# 3-ketoacyl-CoA thiolase, mitochondrial (ACAA2) in Homo sapiens [P42765] (entries 1 to 293 of 1173)

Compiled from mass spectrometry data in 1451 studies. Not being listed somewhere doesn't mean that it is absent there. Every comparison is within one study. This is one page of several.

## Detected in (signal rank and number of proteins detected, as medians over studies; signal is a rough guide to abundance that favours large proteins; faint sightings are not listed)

  primary hepatocytes	no. 16 of 4900 (3 studies, 10 to 23)
  hepatocytes	no. 19 of 3500 (7 studies, 17 to 29)
  liver	no. 23 of 4700 (21 studies, middle half 19 to 40)
  induced hepatocytes	no. 31 of 5900 (1 study)
  hepatocyte spheroids	no. 24 of 3200 (3 studies, 16 to 39)
  kidney tubulointerstitium	no. 35 of 6800 (1 study)
  kidney	no. 38 of 2700 (10 studies, middle half 32 to 42)
  jejunal enterocytes	no. 58 of 6200 (1 study)
  kidney cortex	no. 56 of 4600 (2 studies, 16 to 95)
  liver spheroids	no. 60 of 3700 (2 studies, 32 to 87)
  GP2d cells	no. 96 of 6200 (1 study)
  left ventricle	no. 93 of 5000 (5 studies, 73 to 170)
  glioblastoma primary cells	no. 81 of 3200 (1 study)
  left atrium	no. 110 of 5300 (1 study)
  kidney tubules	no. 110 of 5000 (1 study)
  transplanted colon organoids	no. 110 of 4700 (1 study)
  heart left ventricle	no. 88 of 3100 (5 studies, 70 to 140)
  metastatic pancreatic ductal adenocarcinoma tumor	no. 130 of 7000 (1 study)
  colon goblet cells	no. 130 of 6800 (1 study)
  CD8+ T cell clones	no. 86 of 2800 (1 study)
  small intestine epithelium	no. 49 of 890 (1 study)
  cultured adipocytes	no. 130 of 6000 (1 study)
  right atrium	no. 130 of 5200 (2 studies, 110 to 140)
  jejunal mucosa	no. 140 of 6400 (1 study)
  RH36 cells	no. 120 of 4300 (1 study)
  HepaRG cells	no. 92 of 2200 (3 studies, 61 to 100)
  differentiated neurons	no. 110 of 3200 (1 study)
  adipocytes	no. 120 of 3700 (2 studies)
  myocardium	no. 110 of 2800 (1 study)
  left ventricle myocardium	no. 110 of 2700 (3 studies, 98 to 140)
  brown adipocytes	no. 110 of 3100 (1 study)
  retinal pigment epithelium	no. 180 of 7100 (1 study)
  right ventricle myocardium	no. 110 of 2600 (1 study)
  JJN-3 cells	no. 200 of 8400 (1 study)
  myospheres	no. 110 of 2500 (1 study)
  choroid plexus organoids	no. 180 of 6300 (1 study)
  valve interstitial cells	no. 200 of 7600 (1 study)
  ileum	no. 140 of 3500 (1 study)
  ileal surface epithelium	no. 78 of 1100 (1 study)
  Caco-2 cells (Homo sapiens with Severe acute respiratory syndrome coronavirus 2)	no. 180 of 5100 (4 studies, 130 to 460)
  intestinal epithelial cell monolayers	no. 180 of 5500 (1 study)
  pancreatic duct-like organoids	no. 180 of 5200 (2 studies, 120 to 250)
  interventricular septum	no. 190 of 5400 (1 study)
  LS180 cells	no. 270 of 11000 (1 study)
  peripheral blood AML blasts	no. 200 of 5500 (1 study)
  tubulointerstitium	no. 98 of 1300 (1 study)
  subcutaneous adipose tissue	no. 160 of 3100 (4 studies, 140 to 180)
  LS174T cells	no. 190 of 4700 (2 studies, 49 to 340)
  acute myeloid leukemia cells	no. 190 of 4300 (1 study)
  PeTa cells	no. 180 of 3700 (1 study)
  NCM460 cells	no. 110 of 1300 (1 study)
  left atrial appendage	no. 140 of 2200 (1 study)
  occipital artery	no. 200 of 4200 (1 study)
  vertebra bone marrow	no. 230 of 5400 (1 study)
  Merkel cell carcinoma xenograft tumor (Homo sapiens with Mus musculus)	no. 320 of 11000 (1 study)
  enteroids	no. 250 of 6300 (1 study)
  RPMI-8226 cells	no. 220 of 4900 (3 studies, 200 to 220)
  soleus muscle	no. 220 of 4700 (2 studies, 200 to 230)
  liver metastasis	no. 260 of 7000 (1 study)
  tumor-associated macrophages	no. 220 of 4700 (2 studies, 160 to 280)
  proximal tubular epithelial cells	no. 260 of 6400 (1 study)
  terminal ileum	no. 120 of 1500 (1 study)
  colon mucosa	no. 200 of 3700 (4 studies, 160 to 250)
  heart	no. 160 of 2400 (6 studies, 92 to 200)
  peripheral blood leukemia cells	no. 250 of 5600 (3 studies, 220 to 360)
  intrahepatic cholangiocarcinoma cell lines	no. 180 of 2700 (1 study)
  hepatocyte-like cells	no. 200 of 3300 (1 study)
  intestinal organoid monolayers (Homo sapiens with microbial community)	no. 290 of 6300 (1 study)
  NCI-H929 cells	no. 340 of 8500 (1 study)
  colorectal adenoma	no. 260 of 5200 (2 studies, 220 to 300)
  CD4+CCR6+ T cells	no. 260 of 5000 (1 study)
  peripheral blood leukocytes	no. 230 of 4100 (1 study)
  LP-1 cells	no. 330 of 8100 (1 study)
  synovial membrane	no. 310 of 7000 (1 study)
  medulloblastoma	no. 320 of 7700 (2 studies, 250 to 400)
  lymphoma cell lines	no. 360 of 9100 (1 study)
  renal proximal tubular epithelial cells (Homo sapiens with BK polyomavirus)	no. 320 of 7500 (1 study)
  visceral adipose tissue	no. 180 of 2300 (3 studies, 97 to 260)
  adipose tissue mast cells	no. 210 of 3000 (1 study)
  pelvis bone marrow	no. 280 of 5500 (1 study)
  renal proximal tubular epithelial cells	no. 340 of 7500 (1 study)
  1411H cells	no. 180 of 2100 (1 study)
  monocytes (Homo sapiens with Zika virus)	no. 210 of 2800 (1 study)
  Huh7 cells (Homo sapiens with MERS coronavirus)	no. 330 of 6900 (1 study)
  H1792 cells	no. 210 of 2900 (1 study)
  QH cells	no. 240 of 3500 (1 study)
  mature monocyte-derived dendritic cells (Homo sapiens with human herpesvirus 2)	no. 250 of 3800 (1 study)
  granulosa cells	no. 260 of 4000 (4 studies, 180 to 660)
  SaOS-2 cells	no. 310 of 5400 (2 studies, 300 to 310)
  skin mast cells	no. 230 of 2900 (1 study)
  KBM-7 cells	no. 370 of 7500 (1 study)
  AML blasts	no. 320 of 5800 (2 studies, 250 to 390)
  KCNR cells	no. 400 of 8700 (1 study)
  thoracic aorta	no. 350 of 6800 (1 study)
  HepAD38 cells	no. 280 of 4400 (1 study)
  temporal artery	no. 280 of 4200 (1 study)
  stem cell-derived cardiomyocyte aggregates	no. 270 of 4000 (1 study)
  adrenal gland	no. 340 of 6300 (3 studies, 120 to 580)
  pancreas	no. 290 of 4500 (5 studies, 160 to 300)
  astrocytes (Homo sapiens with Human immunodeficiency virus 1 with Severe acute respiratory syndrome coronavirus 2)	no. 330 of 5600 (1 study)
  WaGa cells (Homo sapiens with Merkel cell polyomavirus)	no. 280 of 4200 (1 study)
  UPMD2 cells	no. 250 of 3200 (1 study)
  2-cell embryo	no. 340 of 6100 (1 study)
  microglia	no. 380 of 7200 (1 study)
  right atrial appendage	no. 280 of 3900 (1 study)
  blastocyst	no. 340 of 5800 (1 study)
  colon organoids	no. 260 of 3300 (3 studies, 150 to 970)
  OMM2.3 cells	no. 260 of 3300 (1 study)
  BT12 cells	no. 220 of 2400 (1 study)
  monocyte-derived mature dendritic cells (Homo sapiens with Human alphaherpesvirus 2)	no. 280 of 3900 (1 study)
  astrocytes (Homo sapiens with Severe acute respiratory syndrome coronavirus 2)	no. 340 of 5600 (1 study)
  adrenal medulla	no. 230 of 2400 (1 study)
  medulloblastoma tumor	no. 420 of 8300 (1 study)
  skin-derived mast cells	no. 300 of 4100 (1 study)
  CD3+ T cells	no. 260 of 3100 (1 study)
  colon	no. 320 of 4300 (9 studies, middle half 280 to 670)
  skull bone marrow	no. 320 of 4300 (1 study)
  mammary epithelial and breast cancer cell lines	no. 320 of 4300 (1 study)
  CD8+ CAR-T cells	no. 390 of 6400 (1 study)
  Caco-2 cells	no. 340 of 4900 (6 studies, 170 to 1100)
  SF188 cells	no. 260 of 2800 (1 study)
  MKN45 cells	no. 250 of 2400 (1 study)
  iPSC-derived retinal pigment epithelium	no. 440 of 7600 (1 study)
  MAST109 cells	no. 470 of 8700 (1 study)
  gastric cancer cell lines	no. 440 of 7500 (1 study)
  Calu-3 cells	no. 440 of 7400 (2 studies, 130 to 740)
  RD cells	no. 440 of 7700 (2 studies, 300 to 600)
  NALM-6 cells	no. 460 of 8100 (1 study)
  neuroepithelial stem cells	no. 290 of 3200 (1 study)
  pancreatic tumor epithelium	no. 290 of 3200 (1 study)
  monocyte-derived mature dendritic cells (Homo sapiens with Human alphaherpesvirus 1)	no. 330 of 3900 (1 study)
  NCI-H292 cells	no. 240 of 2000 (1 study)
  SGBS preadipocytes	no. 270 of 2600 (1 study)
  induced regulatory T cells	no. 310 of 3500 (1 study)
  fibroblasts (Homo sapiens with Human betaherpesvirus 5)	no. 440 of 6900 (1 study)
  RC-K8 cells	no. 470 of 7800 (1 study)
  NBL-S cells	no. 330 of 3900 (1 study)
  HMy2.C1R cells	no. 460 of 7700 (1 study)
  cultured breast cell line	no. 440 of 6900 (1 study)
  monocyte-derived macrophages	no. 330 of 3900 (10 studies, middle half 240 to 400)
  peripheral blood mononuclear cells	no. 410 of 5900 (5 studies, 72 to 490)
  exocrine pancreas	no. 400 of 5800 (2 studies, 340 to 470)
  colorectal cancer organoids	no. 360 of 4600 (4 studies, 120 to 990)
  HK-2 cells (Homo sapiens with Severe acute respiratory syndrome coronavirus 2)	no. 350 of 4300 (1 study)
  CD4+ CAR-T cells	no. 380 of 5100 (1 study)
  Ewing sarcoma cells	no. 460 of 7300 (1 study)
  DLD-1 cells	no. 330 of 3800 (9 studies, middle half 290 to 490)
  pancreatic islets	no. 370 of 4700 (3 studies, 240 to 700)
  LS1034 cells	no. 480 of 7900 (1 study)
  SK-N-SH cells	no. 310 of 3300 (1 study)
  germinal vesicle oocytes	no. 420 of 6000 (1 study)
  Mast97 cells	no. 510 of 8700 (1 study)
  skeletal muscle	no. 250 of 2100 (17 studies, middle half 240 to 300)
  monocytes	no. 300 of 2900 (4 studies, 160 to 490)
  iPSC-derived cardiac cells	no. 450 of 6800 (1 study)
  Huh7 cells (Homo sapiens with Severe acute respiratory syndrome coronavirus 2)	no. 420 of 5900 (2 studies, 340 to 500)
  Flp-In T-REx 293 cells	no. 500 of 8300 (1 study)
  SK-N-SH cells (Homo sapiens with Severe acute respiratory syndrome coronavirus 2)	no. 380 of 4600 (1 study)
  memory T cells	no. 410 of 5500 (1 study)
  activated CD4+ T cells	no. 330 of 3400 (1 study)
  monocyte-derived mature dendritic cells	no. 350 of 3900 (1 study)
  HepG2 cells	no. 430 of 5800 (21 studies, middle half 350 to 700)
  mature monocyte-derived dendritic cells (Homo sapiens with human herpesvirus 1)	no. 350 of 3800 (1 study)
  proximal colon	no. 220 of 1600 (1 study)
  colorectal tumor	no. 360 of 4000 (5 studies, 280 to 460)
  SH-SY5Y cells	no. 480 of 7100 (15 studies, middle half 420 to 570)
  hepatic stellate cells	no. 460 of 6400 (1 study)
  chronic lymphocytic leukemia cells	no. 360 of 3800 (3 studies, 180 to 390)
  bone marrow mesenchymal stromal cells	no. 400 of 4800 (2 studies, 390 to 420)
  thyroid gland	no. 370 of 4000 (3 studies, 320 to 520)
  CD34+ hematopoietic stem/progenitor cells	no. 480 of 7000 (1 study)
  jejunal enteroids	no. 480 of 6700 (1 study)
  TT cells	no. 520 of 8100 (1 study)
  D283 Med cells	no. 570 of 9600 (1 study)
  HSMM-C3 cells	no. 380 of 4100 (1 study)
  coronary artery	no. 170 of 880 (1 study)
  monocyte-derived dendritic cells	no. 270 of 2100 (1 study)
  iPSC-derived cardioids	no. 400 of 4600 (1 study)
  mature monocyte-derived dendritic cells	no. 370 of 3800 (1 study)
  NCI-H838 cells	no. 340 of 3100 (1 study)
  skeletal muscle fibers	no. 280 of 2200 (7 studies, 220 to 770)
  sensorimotor cortex	no. 340 of 3200 (1 study)
  ME-1 cells	no. 470 of 5800 (1 study)
  ReN-derived astrocytes	no. 300 of 2300 (1 study)
  rectal cancer	no. 390 of 4000 (1 study)
  Patu-T cells	no. 330 of 2800 (1 study)
  middle temporal gyrus	no. 350 of 3200 (1 study)
  CD34+ bone marrow cells	no. 400 of 4100 (1 study)
  bone marrow plasma cells	no. 440 of 4900 (2 studies, 340 to 540)
  VL-17A cells	no. 500 of 6100 (1 study)
  pheochromocytoma cells	no. 380 of 3600 (1 study)
  skin tumor	no. 520 of 6500 (1 study)
  KKU-100 cells	no. 73 of 130 (1 study)
  ERα-CALUX cells	no. 450 of 4700 (1 study)
  EA.hy926 cells	no. 580 of 7900 (2 studies, 460 to 690)
  iPSC-derived microglia	no. 450 of 4800 (4 studies, 150 to 1300)
  kidney organoids	no. 410 of 3800 (2 studies, 220 to 600)
  JeKo-1 cells	no. 490 of 5500 (1 study)
  AMO-1 cells	no. 420 of 3900 (2 studies, 320 to 520)
  TEX cells	no. 550 of 6800 (1 study)
  distal colon	no. 260 of 1600 (1 study)
  HT-29 cells	no. 560 of 7100 (6 studies, 320 to 3600)
  NCI-H660 cells	no. 650 of 9500 (1 study)
  cultured cancer cells	no. 620 of 8300 (1 study)
  iPSC-derived podocytes	no. 400 of 3400 (1 study)
  olfactory bulb	no. 370 of 3000 (2 studies, 330 to 410)
  A549 cells (Homo sapiens with Human adenovirus C serotype 5)	no. 510 of 5600 (1 study)
  KYSE-270 cells	no. 620 of 8300 (1 study)
  CD4+ T cells	no. 490 of 5200 (4 studies, 440 to 960)
  bone marrow leukemic blasts	no. 320 of 2200 (1 study)
  MCF10A cells	no. 400 of 3400 (11 studies, middle half 320 to 540)
  myotubes	no. 350 of 2500 (3 studies, 320 to 430)
  B-ALL cells	no. 290 of 1800 (1 study)
  iPSC-derived astrocytes	no. 570 of 6800 (4 studies, 150 to 860)
  hepatic progenitor cells	no. 400 of 3400 (1 study)
  leukemic stem/progenitor cells	no. 620 of 7800 (1 study)
  RS4;11 cells	no. 530 of 5800 (1 study)
  CD8+ T cells	no. 340 of 2400 (4 studies, 150 to 450)
  HUVEC-CS cells	no. 540 of 5900 (1 study)
  dorsolateral prefrontal cortex	no. 380 of 2800 (1 study)
  SK-N-SH cells (Homo sapiens with West Nile virus)	no. 400 of 3200 (1 study)
  amniotic fluid cells	no. 370 of 2700 (1 study)
  exocrine pancreas parenchyma	no. 350 of 2500 (1 study)
  intervertebral disc (Homo sapiens with Mycobacterium tuberculosis)	no. 260 of 1400 (1 study)
  sonicate fluid	no. 370 of 2700 (1 study)
  urothelial tumor cells	no. 440 of 3700 (1 study)
  breast	no. 370 of 2600 (5 studies, 240 to 500)
  Huh1 cells	no. 550 of 5900 (2 studies, 550 to 560)
  H292 cells	no. 300 of 1700 (1 study)
  naive pluripotent stem cells	no. 480 of 4300 (1 study)
  PSN1 cells	no. 690 of 8900 (1 study)
  mobilized peripheral blood CD34+ cells	no. 670 of 8300 (1 study)
  C-28/I2 cells	no. 450 of 3800 (1 study)
  T cells	no. 460 of 3900 (6 studies, 190 to 820)
  patient-derived tumoroids	no. 600 of 6600 (1 study)
  lung alveoli	no. 300 of 1700 (1 study)
  DKFZ-BT66 cells	no. 560 of 5700 (1 study)
  iPSC-derived cardiomyocytes	no. 500 of 4600 (8 studies, middle half 310 to 890)
  pancreatic neuroendocrine neoplasm	no. 620 of 7000 (1 study)
  ovarian clear cell carcinoma cells	no. 580 of 6100 (1 study)
  premotor cortex	no. 450 of 3700 (1 study)
  motor cortex	no. 410 of 3000 (1 study)
  naive T cells	no. 550 of 5400 (1 study)
  lung tumor	no. 520 of 4700 (5 studies, 310 to 590)
  NB1 cells	no. 680 of 8300 (2 studies, 550 to 820)
  colon submucosa/wall	no. 410 of 3000 (1 study)
  SK-N-SH cells (Homo sapiens with Japanese encephalitis virus)	no. 430 of 3200 (1 study)
  frontal cortex	no. 450 of 3500 (6 studies, 330 to 1000)
  cancer-associated fibroblasts	no. 630 of 6700 (2 studies, 540 to 720)
  GSC456 glioblastoma stem cells	no. 640 of 7000 (1 study)
  T-REx-293 cells	no. 650 of 7100 (2 studies, 580 to 720)
  differentiated neural progenitor cells	no. 600 of 5900 (1 study)
  pancreatic tumor	no. 550 of 5100 (4 studies, 430 to 660)
  LM3 cells	no. 560 of 5300 (1 study)
  fibroblasts	no. 590 of 5700 (6 studies, 420 to 1200)
  MKL-1 cells (Homo sapiens with Merkel cell polyomavirus)	no. 490 of 3900 (1 study)
  iPSC-derived neural cells	no. 710 of 8300 (1 study)
  lung adenocarcinoma cells	no. 590 of 5600 (3 studies, 540 to 660)
  Huh7 cells	no. 670 of 7300 (10 studies, middle half 530 to 900)
  Huh7 cells (Homo sapiens with SARS coronavirus)	no. 630 of 6500 (1 study)
  conventional CD4+ T cells	no. 430 of 3000 (1 study)
  induced pluripotent stem cells	no. 660 of 7000 (20 studies, middle half 560 to 930)
  92-1 cells	no. 430 of 2900 (1 study)
  trophectoderm stem cells	no. 430 of 3000 (1 study)
  meibomian gland carcinoma cells	no. 490 of 3800 (1 study)
  paraganglioma	no. 470 of 3500 (1 study)
  oocytes	no. 350 of 1900 (1 study)
  A549-hACE2 cells	no. 650 of 6700 (1 study)
  U1 cells (Homo sapiens with Human immunodeficiency virus 1)	no. 640 of 6400 (1 study)
  skeletal muscle myotubes	no. 470 of 3400 (2 studies, 190 to 740)
  lymph node	no. 360 of 2000 (1 study)
  pancreatic ductal adenocarcinoma xenograft (Homo sapiens with Mus musculus)	no. 420 of 2800 (1 study)
  RCC4 cells	no. 640 of 6300 (1 study)
  dermal microvascular endothelial cells	no. 660 of 6700 (2 studies, 520 to 800)
  iPSC-derived macrophages	no. 540 of 4500 (4 studies, 120 to 910)
  podocytes	no. 420 of 2700 (2 studies, 320 to 520)
  BxPC-3 cells	no. 470 of 3300 (3 studies, 470 to 1000)
  AML cells	no. 620 of 5800 (4 studies, 300 to 950)
  regulatory T cells	no. 460 of 3100 (1 study)
  Ewing sarcoma xenograft tumors (Homo sapiens with Mus musculus)	no. 610 of 5600 (1 study)
  pancreatic cancer cells	no. 650 of 6300 (3 studies, 98 to 820)
  A549 cells (Homo sapiens with Influenza A virus)	no. 690 of 7100 (4 studies, 540 to 1000)
  A549-hACE2 cells (Homo sapiens with Severe acute respiratory syndrome coronavirus 2)	no. 680 of 6700 (1 study)
  craniopharyngioma	no. 500 of 3600 (1 study)
  vertebra	no. 630 of 5700 (1 study)
  placental villi (Homo sapiens with Zika virus)	no. 480 of 3200 (1 study)
  bile duct	no. 440 of 2800 (2 studies, 340 to 540)
  peritoneum	no. 150 of 320 (1 study)
  type 1 skeletal muscle fibers	no. 370 of 1900 (1 study)
  induced neurons	no. 650 of 5900 (5 studies, 270 to 950)
  ascending colon	no. 400 of 2300 (1 study)
  cardiac organoids	no. 620 of 5200 (2 studies, 600 to 640)
  KG-1 cells	no. 660 of 6000 (1 study)